== Glycine max LOC100816978, galactinol--sucrose galactosyltransferase ==

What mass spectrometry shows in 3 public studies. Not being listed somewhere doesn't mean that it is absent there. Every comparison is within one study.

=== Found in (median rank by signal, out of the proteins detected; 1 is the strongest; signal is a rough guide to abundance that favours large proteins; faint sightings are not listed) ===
- alternative protein food  no. 2400 of 4300 (1 study)
- seed  no. 2500 of 3500 (1 study)
- root  no. 3200 of 5500 (1 study)